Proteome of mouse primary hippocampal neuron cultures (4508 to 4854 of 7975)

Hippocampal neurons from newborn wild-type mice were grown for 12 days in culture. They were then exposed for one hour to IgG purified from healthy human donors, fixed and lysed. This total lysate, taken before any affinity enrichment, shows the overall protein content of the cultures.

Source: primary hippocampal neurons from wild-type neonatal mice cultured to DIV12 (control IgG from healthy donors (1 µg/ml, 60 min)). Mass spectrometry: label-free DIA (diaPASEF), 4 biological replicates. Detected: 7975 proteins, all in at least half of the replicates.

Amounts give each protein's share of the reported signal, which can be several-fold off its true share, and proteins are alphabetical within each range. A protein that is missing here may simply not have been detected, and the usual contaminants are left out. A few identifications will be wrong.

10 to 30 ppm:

| symbol | protein id | name |
| --- | --- | --- |
| Aagab | Q8R2R3 | Alpha- and gamma-adaptin-binding protein p34 |
| Aasdhppt | Q9CQF6 | L-aminoadipate-semialdehyde dehydrogenase-phosphopantetheinyl transferase |
| Abcc4 | E9Q236 | ATP-binding cassette sub-family C member 4 |
| Acot1 | O55137 | Acyl-coenzyme A thioesterase 1 |
| Acvr1 | P37172 | Activin receptor type-1 |
| Afg1l | Q3V384 | AFG1-like ATPase |
| Ag2 | Q3UPL5 | Uncharacterized protein C11orf96 homolog |
| Ajm1 | A2AJA9 | Apical junction component 1 homolog |
| Akap17a | A0AAA9WW07 | A-kinase anchor protein 17A |
| Aldh1a1 | P24549 | Aldehyde dehydrogenase 1A1 |
| Amz2 | Q400C8 | Archaemetzincin-2 |
| Anapc7 | Q9WVM3 | Anaphase-promoting complex subunit 7 |
| Angel2 | Q8K1C0 | Protein angel homolog 2 |
| Ankle2 | Q6P1H6 | Ankyrin repeat and LEM domain-containing protein 2 |
| Ankrd46 | Q8BTZ5 | Ankyrin repeat domain-containing protein 46 |
| Arhgef17 | Q80U35 | Rho guanine nucleotide exchange factor 17 |
| Arhgef40 | Q3UPH7 | Rho guanine nucleotide exchange factor 40 |
| Arid2 | E9Q7E2 | AT-rich interactive domain-containing protein 2 |
| Arsb | P50429 | Arylsulfatase B |
| Ascc2 | Q91WR3 | Activating signal cointegrator 1 complex subunit 2 |
| Atg16l1 | Q8C0J2 | Autophagy-related protein 16-1 |
| Atp6v0a2 | P15920 | V-type proton ATPase 116 kDa subunit a 2 |
| B2m | P01887 | Beta-2-microglobulin |
| Bcl2 | P10417 | Apoptosis regulator Bcl-2 |
| Blvrb | Q923D2 | Flavin reductase (NADPH) |
| Bmp2k | Q91Z96 | BMP-2-inducible protein kinase |
| Bpgm | P15327 | Bisphosphoglycerate mutase |
| Bscl2 | Q9Z2E9 | Seipin |
| Btaf1 | E9QAE3 | B-TFIID TATA-box binding protein associated factor 1 |
| Bysl | O54825 | Bystin |
| Cacna1a | P97445 | Voltage-dependent P/Q-type calcium channel subunit alpha-1A |
| Cby1 | Q9D1C2 | Protein chibby homolog 1 |
| Ccdc127 | Q3TC33 | Coiled-coil domain-containing protein 127 |
| Ccdc85a | Q5SP85 | Coiled-coil domain-containing protein 85A |
| Ccdc91 | Q9D8L5 | Coiled-coil domain-containing protein 91 |
| Cdk14 | O35495 | Cyclin-dependent kinase 14 |
| Cdk4 | P30285 | Cyclin-dependent kinase 4 |
| Cdk5r2 | O35926 | Cyclin-dependent kinase 5 activator 2 |
| Cdk9 | Q99J95 | Cyclin-dependent kinase 9 |
| Chadl | E9Q7T7 | Chondroadherin-like protein |
| Cisd3 | B1AR13 | CDGSH iron-sulfur domain-containing protein 3, mitochondrial |
| Clcc1 | Q99LI2 | Chloride channel CLIC-like protein 1 |
| Clvs2 | Q8BG92 | Clavesin-2 |
| Cnst | Q8CBC4 | Consortin |
| Coil | Q5SU73 | Coilin |
| Commd7 | Q8BG94 | COMM domain-containing protein 7 |
| Coq4 | Q8BGB8 | Ubiquinone biosynthesis protein COQ4 homolog, mitochondrial |
| Coq8a | Q60936 | Atypical kinase COQ8A, mitochondrial |
| Cox11 | Q6P8I6 | Cytochrome c oxidase assembly protein COX11, mitochondrial |
| Cox15 | Q8BJ03 | Heme A synthase COX15 |
| Cox17 | P56394 | Cytochrome c oxidase copper chaperone |
| Cpsf4 | Q8BQZ5 | Cleavage and polyadenylation specificity factor subunit 4 |
| Crlf3 | Q9Z2L7 | Cytokine receptor-like factor 3 |
| Crls1 | Q80ZM8 | Cardiolipin synthase (CMP-forming) |
| Ctcf | Q61164 | Transcriptional repressor CTCF |
| Ctu2 | Q3U308 | Cytoplasmic tRNA 2-thiolation protein 2 |
| Custos | Q3UY34 | Protein CUSTOS |
| Cwc25 | Q9DBF7 | Pre-mRNA-splicing factor CWC25 homolog |
| Cyp2j9 | Q924D1 | Cytochrome P450 CYP2J9 |
| Cyth1 | Q9QX11 | Cytohesin-1 |
| Dcun1d3 | Q8K0V2 | DCN1-like protein 3 |
| Ddi2 | A2ADY9 | Protein DDI1 homolog 2 |
| Ddx18 | Q8K363 | ATP-dependent RNA helicase DDX18 |
| Dennd1a | Q8K382 | DENN domain-containing protein 1A |
| Diaph2 | O70566 | Protein diaphanous homolog 2 |
| Dipk1b | Q99ML4 | Divergent protein kinase domain 1B |
| Dlgap2 | Q8BJ42 | Disks large-associated protein 2 |
| Dnajb5 | O89114 | DnaJ homolog subfamily B member 5 |
| Dnajc15 | Q78YY6 | DnaJ homolog subfamily C member 15 |
| Dnajc19 | Q9CQV7 | Mitochondrial import inner membrane translocase subunit TIM14 |
| Dnajc2 | P54103 | DnaJ homolog subfamily C member 2 |
| Dock11 | A2AF47 | Dedicator of cytokinesis protein 11 |
| Dolpp1 | Q9JMF7 | Dolichyldiphosphatase 1 |
| Dpf1 | Q9QX66 | Zinc finger protein neuro-d4 |
| Dpf3 | P58269 | Zinc finger protein DPF3 |
| Eed | Q921E6 | Polycomb protein EED |
| Efr3a | Q8BG67 | Protein EFR3 homolog A |
| Ehmt1 | Q5DW34 | Histone-lysine N-methyltransferase EHMT1 |
| Elfn1 | Q8C8T7 | Protein ELFN1 |
| Eloa | Q8CB77 | Elongin-A |
| Ep400 | Q8CHI8 | E1A-binding protein p400 |
| Erlin1 | Q91X78 | Erlin-1 |
| Exd2 | Q8VEG4 | Exonuclease 3'-5' domain-containing protein 2 |
| Exosc6 | Q8BTW3 | Exosome complex component MTR3 |
| Fads3 | Q9JJE7 | Fatty acid desaturase 3 |
| Fam120b | Q6RI63 | Constitutive coactivator of peroxisome proliferator-activated receptor gamma |
| Fam124a | D3Z5V4 | Family with sequence similarity 124, member A |
| Fam131b | Q3TY60 | Protein FAM131B |
| Fam20b | Q8VCS3 | Glycosaminoglycan xylosylkinase |
| Fat3 | Q8BNA6 | Protocadherin Fat 3 |
| Fcho2 | Q3UQN2 | F-BAR domain only protein 2 |
| Ferry3 | Q91YN0 | FERRY endosomal RAB5 effector complex subunit 3 |
| Fhl2 | O70433 | Four and a half LIM domains protein 2 |
| Focad | A2AKG8 | Focadhesin |
| Foxk1 | P42128 | Forkhead box protein K1 |
| Frmpd4 | A2AFR3 | FERM and PDZ domain-containing protein 4 |
| Gabrb1 | P50571 | Gamma-aminobutyric acid receptor subunit beta-1 |
| Gabrb2 | P63137 | Gamma-aminobutyric acid receptor subunit beta-2 |
| Gal3st3 | P61315 | Galactose-3-O-sulfotransferase 3 |
| Gatc | Q8CBY0 | Glutamyl-tRNA(Gln) amidotransferase subunit C, mitochondrial |
| Gcc2 | Q8CHG3 | GRIP and coiled-coil domain-containing protein 2 |
| Gdap2 | Q9DBL2 | Ganglioside-induced differentiation-associated protein 2 |
| Gga3 | Q8BMI3 | ADP-ribosylation factor-binding protein GGA3 |
| Ggps1 | Q9WTN0 | Geranylgeranyl pyrophosphate synthase |
| Glipr2 | Q9CYL5 | Golgi-associated plant pathogenesis-related protein 1 |
| Glmn | Q8BZM1 | Glomulin |
| Gmppa | Q922H4 | Mannose-1-phosphate guanylyltransferase regulatory subunit alpha |
| Gnl2 | Q99LH1 | Nucleolar GTP-binding protein 2 |
| Golga4 | Q91VW5 | Golgin subfamily A member 4 |
| Golga5 | Q9QYE6 | Golgin subfamily A member 5 |
| Gpat4 | Q8K2C8 | Glycerol-3-phosphate acyltransferase 4 |
| Gpr155 | A2AWR3 | Lysosomal cholesterol signaling protein |
| Grik3 | B1AS29 | Glutamate receptor ionotropic, kainate 3 |
| Grk3 | Q3UYH7 | G protein-coupled receptor kinase 3 |
| Grm4 | Q68EF4 | Metabotropic glutamate receptor 4 |
| Grwd1 | Q810D6 | Glutamate-rich WD repeat-containing protein 1 |
| Gsta4 | P24472 | Glutathione S-transferase A4 |
| Hdac1 | O09106 | Histone deacetylase 1 |
| Ifngr2 | Q63953 | Ifngr2 protein |
| Igbp1 | Q61249 | Immunoglobulin-binding protein 1 |
| Igdcc4 | Q9EQS9 | Immunoglobulin superfamily DCC subclass member 4 |
| Igf2 | P09535 | Insulin-like growth factor 2 |
| Igsf9b | E9PZ19 | Protein turtle homolog B |
| Ildr2 | B5TVM2 | Immunoglobulin-like domain-containing receptor 2 |
| Inpp5j | P59644 | Phosphatidylinositol 4,5-bisphosphate 5-phosphatase A |
| Ints1 | Q6P4S8 | Integrator complex subunit 1 |
| Isca1 | Q9D924 | Iron-sulfur cluster assembly 1 homolog, mitochondrial |
| Itgb8 | Q0VBD0 | Integrin beta-8 |
| Itsn2 | Q9Z0R6 | Intersectin-2 |
| Kank2 | Q8BX02 | KN motif and ankyrin repeat domain-containing protein 2 |
| Kdm5b | Q80Y84 | Lysine-specific demethylase 5B |
| Kdsr | Q6GV12 | 3-ketodihydrosphingosine reductase |
| Keap1 | Q9Z2X8 | Kelch-like ECH-associated protein 1 |
| Kiaa2013 | Q91X21 | Uncharacterized protein KIAA2013 |
| Kifc3 | O35231 | Kinesin-like protein KIFC3 |
| Klc4 | Q9DBS5 | Kinesin light chain 4 |
| Lactb2 | Q99KR3 | Endoribonuclease LACTB2 |
| Leo1 | Q5XJE5 | RNA polymerase-associated protein LEO1 |
| Limk1 | P53668 | LIM domain kinase 1 |
| Lmo3 | Q8BZL8 | LIM domain only protein 3 |
| Lrfn2 | Q80TG9 | Leucine-rich repeat and fibronectin type-III domain-containing protein 2 |
| Lrfn5 | Q8BXA0 | Leucine-rich repeat and fibronectin type-III domain-containing protein 5 |
| Lrrc49 | Q91YK0 | Leucine-rich repeat-containing protein 49 |
| Lrrc58 | Q3UGP9 | Leucine-rich repeat-containing protein 58 |
| Lsm8 | Q6ZWM4 | U6 snRNA-associated Sm-like protein LSm8 |
| Luzp1 | Q8R4U7 | Leucine zipper protein 1 |
| Luzp2 | Q8BGY3 | Leucine zipper protein 2 |
| Lyst | P97412 | Lysosomal-trafficking regulator |
| Man1b1 | A2AJ15 | Endoplasmic reticulum mannosyl-oligosaccharide 1,2-alpha-mannosidase |
| Man2b1 | O09159 | Lysosomal alpha-mannosidase |
| Map2k7 | Q8CE90 | Dual specificity mitogen-activated protein kinase kinase 7 |
| Map3k7 | Q62073 | Mitogen-activated protein kinase kinase kinase 7 |
| Map4k3 | Q99JP0 | Mitogen-activated protein kinase kinase kinase kinase 3 |
| Mapk7 | Q9WVS8 | Mitogen-activated protein kinase 7 |
| Marchf6 | Q6ZQ89 | E3 ubiquitin-protein ligase MARCHF6 |
| Mb21d2 | Q8C525 | Nucleotidyltransferase MB21D2 |
| Mea1 | Q64327 | Male-enhanced antigen 1 |
| Med23 | Q80YQ2 | Mediator of RNA polymerase II transcription subunit 23 |
| Megf8 | P60882 | Multiple epidermal growth factor-like domains protein 8 |
| Miga1 | Q4QQM5 | Mitoguardin 1 |
| Mllt11 | P97783 | Protein AF1q |
| Mocs2 | Q9Z223 | Molybdopterin synthase catalytic subunit |
| Mpdz | Q8VBX6 | Multiple PDZ domain protein |
| Mpzl1 | Q3TEW6 | Myelin protein zero-like protein 1 |
| Mrpl20 | Q9CQL4 | Large ribosomal subunit protein bL20m |
| Mrpl54 | Q9CPW3 | Large ribosomal subunit protein mL54 |
| Mtg1 | Q8R2R6 | Mitochondrial ribosome-associated GTPase 1 |
| Mtmr12 | Q80TA6 | Myotubularin-related protein 12 |
| Nacc1 | Q7TSZ8 | Nucleus accumbens-associated protein 1 |
| Naip2 | Q9QUK4 | Baculoviral IAP repeat-containing protein 1b |
| Ncbp2 | Q9CQ49 | Nuclear cap-binding protein subunit 2 |
| Ndp | P48744 | Norrin |
| Nectin3 | Q9JLB9 | Nectin-3 |
| Nkiras1 | Q8CEC5 | NF-kappa-B inhibitor-interacting Ras-like protein 1 |
| Nlrp9c | Q66X01 | NACHT, LRR and PYD domains-containing protein 9C |
| Nop2 | Q922K7 | 28S rRNA (cytosine-C(5))-methyltransferase |
| Nras | P08556 | GTPase NRas |
| Nrip3 | Q9JJR9 | Nuclear receptor-interacting protein 3 |
| Nubpl | Q9CWD8 | Iron-sulfur cluster transfer protein NUBPL |
| Nup133 | Q8R0G9 | Nuclear pore complex protein Nup133 |
| Nup210 | Q9QY81 | Nuclear pore membrane glycoprotein 210 |
| Nup62 | Q63850 | Nuclear pore glycoprotein p62 |
| Olig2 | Q9EQW6 | Oligodendrocyte transcription factor 2 |
| Osgep | Q8BWU5 | tRNA N6-adenosine threonylcarbamoyltransferase |
| Paat | Q9D2Q3 | ATPase PAAT |
| Pam16 | Q9CQV1 | Mitochondrial import inner membrane translocase subunit TIM16 |
| Parl | Q5XJY4 | Presenilin-associated rhomboid-like protein, mitochondrial |
| Pcdhb7 | Q8CDY9 | Protocadherin beta 7 |
| Pcdhga10 | Q91XY9 | Protocadherin gamma A10 |
| Pcid2 | Q8BFV2 | PCI domain-containing protein 2 |
| Pde4dip | Q80YT7 | Myomegalin |
| Peak1 | Q69Z38 | Inactive tyrosine-protein kinase PEAK1 |
| Pex1 | Q5BL07 | Peroxisomal ATPase PEX1 |
| Pex19 | Q8VCI5 | Peroxisomal biogenesis factor 19 |
| Phaf1 | Q922R1 | Phagosome assembly factor 1 |
| Phka1 | P18826 | Phosphorylase b kinase regulatory subunit alpha, skeletal muscle isoform |
| Phka2 | Q8BWJ3 | Phosphorylase b kinase regulatory subunit alpha, liver isoform |
| Phkg2 | Q9DB30 | Phosphorylase b kinase gamma catalytic chain, liver/testis isoform |
| Pigu | Q8K358 | GPI-anchor transamidase component PIGU |
| Pih1d1 | Q9CQJ2 | PIH1 domain-containing protein 1 |
| Plat | P11214 | Tissue-type plasminogen activator |
| Plcb3 | P51432 | 1-phosphatidylinositol 4,5-bisphosphate phosphodiesterase beta-3 |
| Plekha5 | E9Q6H8 | Pleckstrin homology domain containing, family A member 5 |
| Plekhg5 | Q66T02 | Pleckstrin homology domain-containing family G member 5 |
| Plp1 | P60202 | Myelin proteolipid protein |
| Plpp6 | Q9D4F2 | Polyisoprenoid diphosphate/phosphate phosphohydrolase PLPP6 |
| Pmm2 | Q9Z2M7 | Phosphomannomutase 2 |
| Pnkp | Q9JLV6 | Bifunctional polynucleotide phosphatase/kinase |
| Pnpo | Q91XF0 | Pyridoxine-5'-phosphate oxidase |
| Ppat | Q8CIH9 | Amidophosphoribosyltransferase |
| Ppil1 | Q9D0W5 | Peptidyl-prolyl cis-trans isomerase-like 1 |
| Ppp1r10 | Q80W00 | Serine/threonine-protein phosphatase 1 regulatory subunit 10 |
| Ppp4r3a | Q6P2K6 | Serine/threonine-protein phosphatase 4 regulatory subunit 3A |
| Prkdc | P97313 | DNA-dependent protein kinase catalytic subunit |
| Prpf38a | Q4FK66 | Pre-mRNA-splicing factor 38A |
| Prpf40b | Q80W14 | Pre-mRNA-processing factor 40 homolog B |
| Prps1l1 | Q8C5R8 | ribose-phosphate diphosphokinase |
| Prr7 | Q3V0I2 | Proline-rich protein 7 |
| Prrc1 | Q3UPH1 | Protein PRRC1 |
| Psen1 | P49769 | Presenilin-1 |
| Psmf1 | Q8BHL8 | Proteasome inhibitor PI31 subunit |
| Ptgfrn | Q9WV91 | Prostaglandin F2 receptor negative regulator |
| Ptgr2 | Q8VDQ1 | Prostaglandin reductase 2 |
| Ptpn4 | Q9WU22 | Tyrosine-protein phosphatase non-receptor type 4 |
| Pwp1 | Q99LL5 | Periodic tryptophan protein 1 homolog |
| Pxmp4 | Q9JJW0 | Peroxisomal membrane protein 4 |
| Pygm | Q9WUB3 | Glycogen phosphorylase, muscle form |
| Q922M7 | Q922M7 | Ashwin |
| Rab22a | P35285 | Ras-related protein Rab-22A |
| Rab27b | Q99P58 | Ras-related protein Rab-27B |
| Rab34 | Q64008 | Ras-related protein Rab-34 |
| Raf1 | Q99N57 | RAF proto-oncogene serine/threonine-protein kinase |
| Ralgps1 | A2AR50 | Ras-specific guanine nucleotide-releasing factor RalGPS1 |
| Ranbp10 | Q6VN19 | Ran-binding protein 10 |
| Ranbp2 | Q9ERU9 | E3 SUMO-protein ligase RanBP2 |
| Rassf2 | Q8BMS9 | Ras association domain-containing protein 2 |
| Rbbp5 | Q8BX09 | Retinoblastoma-binding protein 5 |
| Rbfox3 | Q8BIF2 | RNA binding protein fox-1 homolog 3 |
| Rbm4b | Q8VE92 | RNA-binding protein 4B |
| Rcan1 | Q9JHG6 | Calcipressin-1 |
| Retsat | Q64FW2 | All-trans-retinol 13,14-reductase |
| Rfx1 | P48377 | MHC class II regulatory factor RFX1 |
| Rgs20 | Q9QZB1 | Regulator of G-protein signaling 20 |
| Rgs7bp | Q8BQP9 | Regulator of G-protein signaling 7-binding protein |
| Rhog | P84096 | Rho-related GTP-binding protein RhoG |
| Rmnd1 | Q8CI78 | Required for meiotic nuclear division protein 1 homolog |
| Rnf25 | Q9QZR0 | E3 ubiquitin-protein ligase RNF25 |
| Rpa1 | Q8VEE4 | Replication protein A 70 kDa DNA-binding subunit |
| Rpap1 | Q80TE0 | RNA polymerase II-associated protein 1 |
| Rps6ka1 | P18653 | Ribosomal protein S6 kinase alpha-1 |
| Rps6ka2 | Q9WUT3 | Ribosomal protein S6 kinase alpha-2 |
| Rpusd3 | Q14AI6 | Mitochondrial mRNA pseudouridine synthase Rpusd3 |
| Rrm1 | P07742 | Ribonucleoside-diphosphate reductase large subunit |
| Samd4b | Q80XS6 | Protein Smaug homolog 2 |
| Scap | Q6GQT6 | Sterol regulatory element-binding protein cleavage-activating protein |
| Sdc3 | Q64519 | Syndecan-3 |
| Serac1 | Q3U213 | Protein SERAC1 |
| Sfr1 | Q8BP27 | Swi5-dependent recombination DNA repair protein 1 homolog |
| Sh3bp4 | Q921I6 | SH3 domain-binding protein 4 |
| Sh3yl1 | O08641 | SH3 domain-containing YSC84-like protein 1 |
| Shfl | Q8CAK3 | Shiftless antiviral inhibitor of ribosomal frameshifting protein homolog |
| Sipa1l2 | Q80TE4 | Signal-induced proliferation-associated 1-like protein 2 |
| Slain2 | Q8CI08 | SLAIN motif-containing protein 2 |
| Slc1a5 | P51912 | Neutral amino acid transporter B(0) |
| Slc25a42 | Q8R0Y8 | Mitochondrial coenzyme A transporter SLC25A42 |
| Slc2a6 | Q3UDF0 | Solute carrier family 2, facilitated glucose transporter member 6 |
| Slc2a8 | Q9JIF3 | Solute carrier family 2, facilitated glucose transporter member 8 |
| Slc33a1 | Q99J27 | Acetyl-coenzyme A transporter 1 |
| Slc35b2 | Q91ZN5 | Adenosine 3'-phospho 5'-phosphosulfate transporter 1 |
| Slc35f6 | Q8VE96 | Solute carrier family 35 member F6 |
| Slc4a1ap | E9PX68 | Solute carrier family 4 (anion exchanger), member 1, adaptor protein |
| Slc6a8 | Q8VBW1 | Sodium- and chloride-dependent creatine transporter 1 |
| Slc7a3 | P70423 | Cationic amino acid transporter 3 |
| Slitrk4 | Q810B8 | SLIT and NTRK-like protein 4 |
| Smarcb1 | Q9Z0H3 | SWI/SNF-related matrix-associated actin-dependent regulator of chromatin subfamily B member 1 |
| Smarcd1 | Q61466 | SWI/SNF-related matrix-associated actin-dependent regulator of chromatin subfamily D member 1 |
| Smarce1 | O54941 | SWI/SNF-related matrix-associated actin-dependent regulator of chromatin subfamily E member 1 |
| Smc4 | Q8CG47 | Structural maintenance of chromosomes protein 4 |
| Smpdl3b | P58242 | Acid sphingomyelinase-like phosphodiesterase 3b |
| Snrk | Q8VDU5 | SNF-related serine/threonine-protein kinase |
| Snx10 | Q9CWT3 | Sorting nexin-10 |
| Snx13 | Q6PHS6 | Sorting nexin-13 |
| Snx19 | Q6P4T1 | Sorting nexin-19 |
| Snx25 | Q3ZT31 | Sorting nexin-25 |
| Spast | Q9QYY8 | Spastin |
| Speg | Q62407 | Striated muscle-specific serine/threonine-protein kinase |
| Spryd7 | Q3TFQ1 | SPRY domain-containing protein 7 |
| Stam2 | O88811 | Signal transducing adapter molecule 2 |
| Stk11 | Q9WTK7 | Serine/threonine-protein kinase STK11 |
| Stn1 | Q8K2X3 | CST complex subunit STN1 |
| Stx17 | Q9D0I4 | Syntaxin-17 |
| Supt5h | O55201 | Transcription elongation factor SPT5 |
| Swap70 | Q6A028 | Switch-associated protein 70 |
| Sybu | Q8BHS8 | Syntabulin |
| Syt17 | Q920M7 | Synaptotagmin-17 |
| Tax_Id=9606 | CON220 |  |
| Tbc1d15 | Q9CXF4 | TBC1 domain family member 15 |
| Tbc1d17 | Q8BYH7 | TBC1 domain family member 17 |
| Tbc1d5 | Q80XQ2 | TBC1 domain family member 5 |
| Tbcel | Q8C5W3 | Tubulin-specific chaperone cofactor E-like protein |
| Tecpr2 | Q3UH45 | Tectonin beta-propeller repeat containing 2 |
| Tfip11 | Q9ERA6 | Tuftelin-interacting protein 11 |
| Thyn1 | Q91YJ3 | Thymocyte nuclear protein 1 |
| Tmbim6 | Q9D2C7 | Bax inhibitor 1 |
| Tmed5 | Q9CXE7 | Transmembrane emp24 domain-containing protein 5 |
| Tmem163 | Q8C996 | Transmembrane protein 163 |
| Tmem201 | A2A8U2 | Transmembrane protein 201 |
| Tmlhe | Q91ZE0 | Trimethyllysine dioxygenase, mitochondrial |
| Tnfrsf21 | Q9EPU5 | Tumor necrosis factor receptor superfamily member 21 |
| Tns3 | Q5SSZ5 | Tensin-3 |
| Tor2a | Q8R1J9 | Torsin-2A |
| Tox4 | Q8BU11 | TOX high mobility group box family member 4 |
| Trappc2l | Q9JME7 | Trafficking protein particle complex subunit 2-like protein |
| Trim35 | Q8C006 | E3 ubiquitin-protein ligase TRIM35 |
| Trir | Q9D735 | Telomerase RNA component interacting RNase |
| Trmt10c | Q3UFY8 | tRNA methyltransferase 10 homolog C |
| Trpc4 | Q9QUQ5 | Short transient receptor potential channel 4 |
| Ttc27 | Q8CD92 | Tetratricopeptide repeat protein 27 |
| Tubal3 | Q3UX10 | Tubulin alpha chain-like 3 |
| Ubap1 | Q8BH48 | Ubiquitin-associated protein 1 |
| Ube2e2 | Q91W82 | Ubiquitin-conjugating enzyme E2 E2 |
| Ubr1 | O70481 | E3 ubiquitin-protein ligase UBR1 |
| Ubr2 | Q6WKZ8 | E3 ubiquitin-protein ligase UBR2 |
| Ugcg | O88693 | Ceramide glucosyltransferase |
| Unc119 | Q9Z2R6 | Protein unc-119 homolog A |
| Unc5a | Q8K1S4 | Netrin receptor UNC5A |
| Usp30 | Q3UN04 | Ubiquitin carboxyl-terminal hydrolase 30 |
| Usp31 | E9Q6Y8 | ubiquitinyl hydrolase 1 |
| Utp3 | Q9JI13 | Something about silencing protein 10 |
| Uxt | Q9WTZ0 | Protein UXT |
| Vegfa | Q00731 | Vascular endothelial growth factor A, long form |
| Vkorc1 | Q9CRC0 | Vitamin K epoxide reductase complex subunit 1 |
| Vma21 | Q78T54 | Vacuolar ATPase assembly integral membrane protein Vma21 |
| Vps37a | Q8CHS8 | Vacuolar protein sorting-associated protein 37A |
| Wdr41 | Q3UDP0 | WD repeat-containing protein 41 |
| Wdr43 | Q6ZQL4 | WD repeat-containing protein 43 |
| Wdr45b | Q9CR39 | WD repeat domain phosphoinositide-interacting protein 3 |
| Wls | Q6DID7 | Protein wntless homolog |
| Wnk3 | Q80XP9 | Serine/threonine-protein kinase WNK3 |
| Wsb2 | O54929 | WD repeat and SOCS box-containing protein 2 |
| Xab2 | Q9DCD2 | Pre-mRNA-splicing factor SYF1 |
| Xxylt1 | Q3U4G3 | Xyloside xylosyltransferase 1 |
| Ythdc2 | B2RR83 | 3'-5' RNA helicase YTHDC2 |
| Zfand1 | Q8BFR6 | AN1-type zinc finger protein 1 |
| Zfand2b | Q91X58 | AN1-type zinc finger protein 2B |
| Znf385a | Q8VD12 | Zinc finger protein 385A |
| Znrf1 | Q91V17 | E3 ubiquitin-protein ligase ZNRF1 |